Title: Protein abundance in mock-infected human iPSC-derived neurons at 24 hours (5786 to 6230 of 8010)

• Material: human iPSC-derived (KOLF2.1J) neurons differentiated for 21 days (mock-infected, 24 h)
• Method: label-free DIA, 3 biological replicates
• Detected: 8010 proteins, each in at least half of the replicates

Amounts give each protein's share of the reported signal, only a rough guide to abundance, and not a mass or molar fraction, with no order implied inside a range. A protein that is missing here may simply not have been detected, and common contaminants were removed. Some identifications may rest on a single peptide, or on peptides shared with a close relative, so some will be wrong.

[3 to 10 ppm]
Acetyl-CoA carboxylase 2 (ACACB); Activin receptor type-2B (ACVR2B); Aminoacylase-1 (ACY1); Disintegrin and metalloproteinase domain-containing protein 19 (ADAM19); Adhesion G protein-coupled receptor A1 (ADGRA1); ATPase family gene 2 protein homolog B (AFG2B); Aftiphilin (AFTPH); Adenylate kinase isoenzyme 6 (AK6); A-kinase anchor protein 6 (AKAP6); RAC-beta serine/threonine-protein kinase (AKT2); Dol-P-Man:Man(7)GlcNAc(2)-PP-Dol alpha-1,6-mannosyltransferase (ALG12); Alpha-methylacyl-CoA racemase (AMACR); Ankyrin repeat and sterile alpha motif domain-containing protein 1B (ANKS1B); Anoctamin-5 (ANO5); Anoctamin-6 (ANO6); Anosmin-1 (ANOS1); Protein ARMCX6 (ARMCX6); Ankyrin repeat and SOCS box protein 6 (ASB6); Aspartate beta-hydroxylase domain-containing protein 1 (ASPHD1); Ubiquitin-like protein ATG12 (ATG12); Atlastin-3 (ATL3); Serine-protein kinase ATM (ATM); V-type proton ATPase 116 kDa subunit a 2 (ATP6V0A2).
Attractin-like protein 1 (ATRNL1); Transcription regulator protein BACH1 (BACH1); Bromodomain adjacent to zinc finger domain protein 2A (BAZ2A); BBSome complex member BBS1 (BBS1); BBSome complex member BBS2 (BBS2); BBSome complex member BBS7 (BBS7); Protein PTHB1 (BBS9); Branched-chain alpha-ketoacid dehydrogenase kinase (BCKDK); Beclin-1 (BECN1); BEN domain-containing protein 3 (BEND3); Bone morphogenetic protein 3 (BMP3); Membrane protein BRI3 (BRI3); UPF0235 protein C15orf40 (C15orf40); Protein C1orf43 (C1orf43); Uncharacterized protein C3orf38 (C3orf38); Complement C4-A (C4A/C4B); Splicing factor C9orf78 (C9orf78); Caspase activity and apoptosis inhibitor 1 (CAAP1); CDK5 and ABL1 enzyme substrate 2 (CABLES2); Voltage-dependent T-type calcium channel subunit alpha-1H (CACNA1H); Voltage-dependent calcium channel gamma-8 subunit (CACNG8); Calpain-10 (CAPN10); Coiled-coil and C2 domain-containing protein 1B (CC2D1B).
Coiled-coil domain-containing protein 136 (CCDC136); Coiled-coil domain-containing protein 71 (CCDC71); Protein Daple (CCDC88C); Serine-rich coiled-coil domain-containing protein 1 (CCSER1); Cadherin-11 (CDH11); Cadherin-6 (CDH6); Cyclin-dependent kinase 6 (CDK6); Cadherin EGF LAG seven-pass G-type receptor 2 (CELSR2); Chromodomain-helicase-DNA-binding protein 1 (CHD1); Secretogranin-1 (CHGB); Beta-chimaerin (CHN2); Neuronal acetylcholine receptor subunit beta-4 (CHRNB4); Protein CLN8 (CLN8); Metal transporter CNNM3 (CNNM3); CCR4-NOT transcription complex subunit 4 (CNOT4); Conserved oligomeric Golgi complex subunit 7 (COG7); Collagen alpha-3(VI) chain (COL6A3); COMM domain-containing protein 1 (COMMD1); COMM domain-containing protein 9 (COMMD9); Coenzyme Q-binding protein COQ10 homolog A, mitochondrial (COQ10A); Atypical kinase COQ8B, mitochondrial (COQ8B); Cytochrome c oxidase assembly protein COX16 homolog, mitochondrial (COX16); Cytoplasmic polyadenylation element-binding protein 3 (CPEB3).
Copine-2 (CPNE2); Carboxypeptidase Q (CPQ); Cytokine receptor-like factor 3 (CRLF3); Cartilage-associated protein (CRTAP); Cullin-9 (CUL9); Spliceosome-associated protein CWC15 homolog (CWC15); Uncharacterized protein CXorf38 (CXorf38); CXXC-type zinc finger protein 1 (CXXC1); NADH-cytochrome b5 reductase 2 (CYB5R2); Cytochrome P450 2S1 (CYP2S1); Cytochrome P450 2U1 (CYP2U1); Diacylglycerol lipase-alpha (DAGLA); DDB1- and CUL4-associated factor 8 (DCAF8); Protocadherin-16 (DCHS1); Deoxycytidylate deaminase (DCTD); Probable ATP-dependent RNA helicase DDX10 (DDX10); DENN domain-containing protein 1B (DENND1B); DENN domain-containing protein 2A (DENND2A); GATOR1 complex protein DEPDC5 (DEPDC5); Deubiquitinase DESI2 (DESI2); DNA fragmentation factor subunit beta (DFFB); Integral membrane protein DGCR2/IDD (DGCR2); Diacylglycerol kinase iota (DGKI).
Polyprenol dehydrogenase (DHRSX); Putative pre-mRNA-splicing factor ATP-dependent RNA helicase DHX32 (DHX32); Probable ATP-dependent RNA helicase DHX35 (DHX35); Probable ATP-dependent RNA helicase DHX40 (DHX40); ATP-dependent RNA helicase DHX8 (DHX8); Delta-like protein 3 (DLL3); Dystrophin (DMD); Dynein axonemal assembly factor 5 (DNAAF5); Dynein axonemal assembly factor 9 (DNAAF9); DnaJ homolog subfamily C member 21 (DNAJC21); Dedicator of cytokinesis protein 6 (DOCK6); Docking protein 6 (DOK6); Dolichol kinase (DOLK); Dystrobrevin beta (DTNB); tRNA-dihydrouridine(47) synthase [NAD(P)(+)]-like (DUS3L); Enoyl-CoA hydratase domain-containing protein 3, mitochondrial (ECHDC3); Ephrin-B1 (EFNB1); Pikachurin (EGFLAM); ER membrane protein complex subunit 10 (EMC10); BRCA2-interacting transcriptional repressor EMSY (EMSY); Ectonucleoside triphosphate diphosphohydrolase 4 (ENTPD4); Mammalian ependymin-related protein 1 (EPDR1); Bifunctional epoxide hydrolase 2 (EPHX2).
Epidermal growth factor receptor substrate 15 (EPS15); Chimeric ERCC6-PGBD3 protein (ERCC6); Estrogen-related receptor gamma (ESRRG); Protein phosphatase EYA3 (EYA3); Junctional adhesion molecule A (F11R); Fatty acid desaturase 3 (FADS3); Fumarylacetoacetase (FAH); Protein FAM107B (FAM107B); Constitutive coactivator of PPAR-gamma-like protein 2 (FAM120C); Protein FAM221A (FAM221A); Protein FAM234B (FAM234B); Protein FAM241B (FAM241B); Protein FAM76B (FAM76B); F-box only protein 4 (FBXO4); F-BAR domain only protein 2 (FCHO2); Protein fem-1 homolog B (FEM1B); Ribitol 5-phosphate transferase FKRP (FKRP); Forkhead box protein K2 (FOXK2); tRNA (cytidine(32)/guanosine(34)-2'-O)-methyltransferase (FTSJ1); Frataxin, mitochondrial (FXN); Intron Large complex component GCFC2 (GCFC2); Gamma-glutamylaminecyclotransferase (GGACT); GH3 domain-containing protein (GHDC).
Glycerol kinase 2 (GK2); mRNA export factor GLE1 (GLE1); Glucocorticoid modulatory element-binding protein 2 (GMEB2/GMEB1); Guanine nucleotide-binding protein subunit alpha-12 (GNA12); Nucleolar GTP-binding protein 2 (GNL2); Golgi reassembly-stacking protein 1 (GORASP1); G patch domain-containing protein 8 (GPATCH8); Metabotropic glutamate receptor 7 (GRM7); General transcription factor IIH subunit 4 (GTF2H4); GTP-binding protein 10 (GTPBP10); GTP-binding protein 2 (GTPBP2); Putative GTP-binding protein 6 (GTPBP6); Potassium/sodium hyperpolarization-activated cyclic nucleotide-gated channel 1 (HCN1); Headcase protein homolog (HECA); Probable helicase with zinc finger domain (HELZ); Hypermethylated in cancer 2 protein (HIC2); HIG1 domain family member 2A, mitochondrial (HIGD2A); Helicase-like transcription factor (HLTF); 3-hydroxy-3-methylglutaryl-CoA lyase, cytoplasmic (HMGCLL1); Homer protein homolog 2 (HOMER2); Protein Hook homolog 1 (HOOK1); Estradiol 17-beta-dehydrogenase 11 (HSD17B11); Heat shock protein beta-1 (HSPB1).
Hydroxyacyl-thioester dehydratase type 2, mitochondrial (HTD2); Hyaluronidase-2 (HYAL2); Putative hydroxypyruvate isomerase (HYI); Alpha-L-iduronidase (IDUA); Intraflagellar transport protein 81 homolog (IFT81); Immunoglobulin superfamily DCC subclass member 3 (IGDCC3); Protein turtle homolog B (IGSF9B); Interleukin-18 receptor 1 (IL18R1); Phosphatidylinositol 3,4,5-trisphosphate 5-phosphatase 2 (INPPL1); Integrator complex subunit 10 (INTS10); Integrator complex subunit 15 (INTS15); Integrator complex subunit 2 (INTS2); Integrator complex subunit 4 (INTS4); Integrator complex subunit 6 (INTS6); Integrator complex subunit 8 (INTS8); Ras GTPase-activating-like protein IQGAP2 (IQGAP2); Iron-responsive element-binding protein 2 (IREB2); Inositol 1,4,5-trisphosphate receptor-interacting protein (ITPRIP); Junctophilin-4 (JPH4); Histone acetyltransferase KAT2A (KAT2A); Kelch repeat and BTB domain-containing protein 4 (KBTBD4); Voltage-gated potassium channel subunit beta-1 (KCNAB1); Potassium voltage-gated channel subfamily B member 1 (KCNB1).
Voltage-gated potassium channel KCNC1 (KCNC1); BTB/POZ domain-containing protein KCTD1 (KCTD1); BTB/POZ domain-containing protein KCTD2 (KCTD2); BTB/POZ domain-containing protein KCTD5 (KCTD5); Uncharacterized protein KIAA2013 (KIAA2013); Kinase non-catalytic C-lobe domain-containing protein 1 (KNDC1); Lysosomal-associated transmembrane protein 4A (LAPTM4A); LIM and calponin homology domains-containing protein 1 (LIMCH1); Octanoyl-[acyl-carrier-protein]:protein N-octanoyltransferase LIPT2, mitochondrial (LIPT2); Limb region 1 protein homolog (LMBR1); LIM domain only protein 3 (LMO3); Lysophosphatidic acid receptor 2 (LPAR2); Leucine-rich repeat and fibronectin type-III domain-containing protein 4 (LRFN4); Leucine-rich repeats and immunoglobulin-like domains protein 2 (LRIG2); Leucine-rich repeat-containing protein 28 (LRRC28); Leucine-rich repeat-containing protein 4C (LRRC4C); Leucine-rich repeat transmembrane neuronal protein 1 (LRRTM1); Lumican (LUM); Leucine zipper protein 1 (LUZP1); Cell growth-regulating nucleolar protein (LYAR); Ly6/PLAUR domain-containing protein 1 (LYPD1); Leucine zipper transcription factor-like protein 1 (LZTFL1); Putative nucleotidyltransferase MAB21L1 (MAB21L1/MAB21L2).
Transcription factor MafF (MAFF); Melanoma-associated antigen E1 (MAGEE1); Mannosyl-oligosaccharide 1,2-alpha-mannosidase IB (MAN1A2); Alpha-mannosidase 2 (MAN2A1); Alpha-mannosidase 2x (MAN2A2); Dual specificity mitogen-activated protein kinase kinase 3 (MAP2K3); Dual specificity mitogen-activated protein kinase kinase 5 (MAP2K5); Mitogen-activated protein kinase kinase kinase 3 (MAP3K3); Mitogen-activated protein kinase 4 (MAPK4); Methyl-CpG-binding domain protein 1 (MBD1); Germinal-center associated nuclear protein (MCM3AP); DNA replication licensing factor MCM7 (MCM7); Mucolipin-1 (MCOLN1); Mediator of RNA polymerase II transcription subunit 17 (MED17); Mediator of RNA polymerase II transcription subunit 20 (MED20); 12S rRNA N(4)-cytidine methyltransferase METTL15 (METTL15); Melanoma inhibitory activity protein 2 (MIA2/CTAGE1); E3 ubiquitin-protein ligase MIB2 (MIB2); Calcium uptake protein 2, mitochondrial (MICU2); Mitotic deacetylase-associated SANT domain protein (MIDEAS); E3 ubiquitin-protein ligase makorin-1 (MKRN1); Protein ENL (MLLT1); 72 kDa type IV collagenase (MMP2).
Stromelysin-1 (MMP3); MOB kinase activator 3B (MOB3B); MAGUK p55 subfamily member 7 (MPP7); Large ribosomal subunit protein mL42 (MRPL42); Metastasis-associated protein MTA3 (MTA3); Phosphatidylinositol-3,5-bisphosphate 3-phosphatase MTMR4 (MTMR4); 5-taurinomethyluridine-[tRNA] synthase subunit MTO1, mitochondrial (MTO1); Protein MTSS 1 (MTSS1); Major vault protein (MVP); Mitotic-spindle organizing protein 2A (MZT2A/MZT2B); SOSS complex subunit B1 (NABP2); Nanos homolog 1 (NANOS1); N-acylneuraminate-9-phosphatase (NANP); N-acyl-phosphatidylethanolamine-hydrolyzing phospholipase D (NAPEPLD); Protein NATD1 (NATD1); Nucleoporin NDC1 (NDC1); Protein kinase C-binding protein NELL1 (NELL1); Sialidase-1 (NEU1); NF-kappa-B inhibitor epsilon (NFKBIE); Transcriptional repressor NF-X1 (NFX1); Ephexin-1 (NGEF); NmrA-like family domain-containing protein 1 (NMRAL1); GATOR1 complex protein NPRL3 (NPRL3).
Neuritin (NRN1); Neuropilin-2 (NRP2); Non-structural maintenance of chromosomes element 4 homolog A (NSMCE4A); Protein N-terminal glutamine amidohydrolase (NTAQ1); NEDD8 ultimate buster 1 (NUB1); Oxidized purine nucleoside triphosphate hydrolase (NUDT1); NAD-capped RNA hydrolase NUDT12 (NUDT12); Neuronal tyrosine-phosphorylated phosphoinositide-3-kinase adapter 2 (NYAP2); ORC ubiquitin ligase 1 (OBI1); Obscurin-like protein 1 (OBSL1); OTU domain-containing protein 7B (OTUD7B); Prolyl 3-hydroxylase 1 (P3H1); p21-activated protein kinase-interacting protein 1 (PAK1IP1); PAN2-PAN3 deadenylation complex subunit PAN3 (PAN3); Progestin and adipoQ receptor family member 3 (PAQR3); Poly(A)-specific ribonuclease PARN (PARN); Poly [ADP-ribose] polymerase 2 (PARP2); Pterin-4-alpha-carbinolamine dehydratase (PCBD1); Protocadherin-17 (PCDH17); Protocadherin beta-16 (PCDHB16); Protein-L-isoaspartate O-methyltransferase domain-containing protein 1 (PCMTD1); ProSAAS (PCSK1N); Dual specificity calcium/calmodulin-dependent 3',5'-cyclic nucleotide phosphodiesterase 1C (PDE1C).
Peptide deformylase, mitochondrial (PDF); [Pyruvate dehydrogenase (acetyl-transferring)] kinase isozyme 2, mitochondrial (PDK2); Phosphatidylethanolamine N-methyltransferase (PEMT); E3 SUMO-protein ligase PIAS3 (PIAS3/PIAS2); GPI ethanolamine phosphate transferase 2, catalytic subunit (PIGG); GPI ethanolamine phosphate transferase 3, catalytic subunit (PIGO); Phosphatidylinositol 4-phosphate 5-kinase-like protein 1 (PIP5KL1); Pirin (PIR); E3 ubiquitin-protein ligase Praja-1 (PJA1); 85/88 kDa calcium-independent phospholipase A2 (PLA2G6); Pleckstrin homology domain-containing family A member 3 (PLEKHA3); Pleckstrin homology domain-containing family F member 1 (PLEKHF1); Perilipin-3 (PLIN3); Phospholipid phosphatase 1 (PLPP1); Paraneoplastic antigen-like protein 8C (PNMA8C); DNA polymerase delta subunit 2 (POLD2); DNA-directed RNA polymerase III subunit RPC2 (POLR3B); DNA-directed RNA polymerase III subunit RPC3 (POLR3C); DNA-directed RNA polymerase III subunit RPC5 (POLR3E); Protein O-mannosyl-transferase 1 (POMT1); POU domain, class 2, transcription factor 1 (POU2F1); POU domain, class 4, transcription factor 1 (POU4F1); POU domain, class 6, transcription factor 2 (POU6F2).
RING-type E3 ubiquitin-protein ligase PPIL2 (PPIL2); E3 ubiquitin-protein ligase PPP1R11 (PPP1R11); Protein phosphatase 1 regulatory subunit 12B (PPP1R12B); Protein phosphatase 1 regulatory subunit 37 (PPP1R37); Serine/threonine-protein phosphatase 2A 65 kDa regulatory subunit A beta isoform (PPP2R1B); Serine/threonine-protein phosphatase 2A 55 kDa regulatory subunit B beta isoform (PPP2R2B); Serine/threonine-protein phosphatase 2A 55 kDa regulatory subunit B gamma isoform (PPP2R2C); cAMP-dependent protein kinase type I-beta regulatory subunit (PRKAR1B); Protein arginine N-methyltransferase 3 (PRMT3); PH and SEC7 domain-containing protein 1 (PSD); Prostacyclin synthase (PTGIS); PWWP domain-containing DNA repair factor 3A (PWWP3A); Glutaminyl-peptide cyclotransferase (QPCT); R3H domain-containing protein 2 (R3HDM2); Rab11 family-interacting protein 5 (RAB11FIP5); Ras-related protein Rab-28 (RAB28); Cell cycle checkpoint control protein RAD9A (RAD9A); Ras-associating and dilute domain-containing protein (RADIL); Ras-specific guanine nucleotide-releasing factor RalGPS1 (RALGPS1); Probable arginine--tRNA ligase, mitochondrial (RARS2); Ras association domain-containing protein 5 (RASSF5); Ribonucleoprotein PTB-binding 1 (RAVER1); RNA binding protein fox-1 homolog 1 (RBFOX1).
Probable RNA-binding protein 19 (RBM19); Roquin-2 (RC3H2); Repulsive guidance molecule B (RGMB); Guanine nucleotide exchange factor subunit RIC1 (RIC1); Rapamycin-insensitive companion of mTOR (RICTOR); RAD50-interacting protein 1 (RINT1); Ribonuclease H2 subunit A (RNASEH2A); Ribonuclease H2 subunit C (RNASEH2C); RING finger protein 113B (RNF113B/RNF113A); E3 ubiquitin-protein ligase RNF152 (RNF152); Rho-associated protein kinase 1 (ROCK1); Ribosomal protein uL24-like (RPL26L1); Ribosomal protein S6 kinase alpha-5 (RPS6KA5/RPS6KA4); RRP15-like protein (RRP15); Probable ribosome biogenesis protein RLP24 (RSL24D1); Replication termination factor 2 (RTF2); AP-4 complex accessory subunit RUSC1 (RUSC1); Signal peptide, CUB and EGF-like domain-containing protein 1 (SCUBE1); Protein adenylyltransferase SelO, mitochondrial (SELENOO); Septin-10 (SEPTIN10); Histone-lysine N-methyltransferase SETD1A (SETD1A); Histone-lysine N-methyltransferase SETD2 (SETD2); Histone-lysine N-methyltransferase SETD7 (SETD7).
SET domain-containing protein 9 (SETD9); Splicing factor 3B subunit 5 (SF3B5); Shiftless antiviral inhibitor of ribosomal frameshifting protein (SHFL); Protein shisa-2 homolog (SHISA2); Protein Shroom3 (SHROOM3/SHROOM2/SHROOM4); NAD-dependent protein deacetylase sirtuin-1 (SIRT1); NAD-dependent protein deacylase sirtuin-6 (SIRT6); Natural resistance-associated macrophage protein 2 (SLC11A2); Mitochondrial thiamine pyrophosphate carrier (SLC25A19); Solute carrier family 25 member 32 (SLC25A32); Solute carrier family 25 member 44 (SLC25A44); Solute carrier family 26 member 6 (SLC26A6); Long-chain fatty acid transport protein 1 (SLC27A1); Proton myo-inositol cotransporter (SLC2A13); Zinc transporter ZIP11 (SLC39A11); Choline transporter-like protein 5 (SLC44A5); Sodium/hydrogen exchanger 9B2 (SLC9B2); SLIT and NTRK-like protein 1 (SLITRK1); Pre-mRNA-splicing factor SLU7 (SLU7); Structural maintenance of chromosomes protein 5 (SMC5); Small integral membrane protein 20 (SMIM20); Smad nuclear-interacting protein 1 (SNIP1); Ankyrin repeat domain-containing protein SOWAHC (SOWAHC).
Msx2-interacting protein (SPEN); Protein sprouty homolog 2 (SPRY2); S1 RNA-binding domain-containing protein 1 (SRBD1); Serine/threonine-protein kinase 33 (STK33); STE20-related kinase adapter protein alpha (STRADA); Syntaxin-2 (STX2); Syntaxin-binding protein 5-like (STXBP5L); Transcription initiation protein SPT3 homolog (SUPT3H); Supervillin (SVIL); Switch-associated protein 70 (SWAP70); Synapse-associated protein 1 (SYAP1); Syntabulin (SYBU); Tyrosine-protein kinase SYK (SYK); Synaptotagmin-4 (SYT4); Transforming acidic coiled-coil-containing protein 1 (TACC1); Transcriptional adapter 3 (TADA3); Tax1-binding protein 1 (TAX1BP1); TBC1 domain family member 14 (TBC1D14); TBC1 domain family member 16 (TBC1D16); Transcription elongation factor, mitochondrial (TEFM); Transforming growth factor-beta-induced protein ig-h3 (TGFBI); Trans-Golgi network integral membrane protein 2 (TGOLN2); tRNA (32-2'-O)-methyltransferase regulator THADA (THADA).
Peroxynitrite isomerase THAP4 (THAP4); Thrombospondin-4 (THBS4); Probable tRNA(His) guanylyltransferase (THG1L); Mitochondrial import inner membrane translocase subunit Tim10 (TIMM10); Mitochondrial import inner membrane translocase subunit Tim9 (TIMM9); Transmembrane 9 superfamily member 1 (TM9SF1); Transmembrane protein 186 (TMEM186); Transmembrane protein 209 (TMEM209); Trimeric intracellular cation channel type A (TMEM38A); Transmembrane protein 50A (TMEM50A); Transmembrane protein 59-like (TMEM59L); Osmosensitive cation channel TMEM63C (TMEM63C); BTB/POZ domain-containing adapter for CUL3-mediated RhoA degradation protein 2 (TNFAIP1); Mitochondrial import receptor subunit TOM5 homolog (TOMM5); TraB domain-containing protein (TRABD); E3 ubiquitin-protein ligase TRIM9 (TRIM9); Mitochondrial tRNA-specific 2-thiouridylase 1 (TRMU); Transient receptor potential cation channel subfamily M member 3 (TRPM3); Tetratricopeptide repeat protein 21B (TTC21B); TELO2-interacting protein 2 (TTI2); Polyglutamylase complex subunit TTLL1 (TTLL1); Ubiquitin-conjugating enzyme E2 E3 (UBE2E3); NEDD8-conjugating enzyme UBE2F (UBE2F).
Ubiquitin-conjugating enzyme E2 J2 (UBE2J2); Ubiquitin-like protein 4A (UBL4A); Protein unc-45 homolog A (UNC45A); Unhealthy ribosome biogenesis protein 2 homolog (URB2); Up-regulator of cell proliferation (URGCP); U6 snRNA phosphodiesterase 1 (USB1); Vesicle-associated membrane protein 1 (VAMP1); Versican core protein (VCAN); von Hippel-Lindau disease tumor suppressor (VHL); Intermembrane lipid transfer protein VPS13D (VPS13D); von Willebrand factor A domain-containing protein 8 (VWA8); WASH complex subunit 2C (WASHC2C); WD repeat and coiled-coil-containing protein (WDCP); WD repeat and FYVE domain-containing protein 2 (WDFY2); WD repeat-containing protein 55 (WDR55); WD repeat-containing protein 89 (WDR89); WD and tetratricopeptide repeats protein 1 (WDTC1); Protein Wiz (WIZ); WD repeat and SOCS box-containing protein 2 (WSB2); WW domain-containing oxidoreductase (WWOX); DNA repair protein XRCC4 (XRCC4); Palmitoyltransferase ZDHHC21 (ZDHHC21); Palmitoyltransferase ZDHHC6 (ZDHHC6).
Zinc finger protein 62 homolog (ZFP62); Zinc finger FYVE domain-containing protein 16 (ZFYVE16); Zinc finger CCCH-type with G patch domain-containing protein (ZGPAT); Zinc fingers and homeoboxes protein 1 (ZHX1); Zinc finger protein 330 (ZNF330); Zinc finger protein 629 (ZNF629); Zinc finger protein 687 (ZNF687); Zinc finger protein 689 (ZNF689).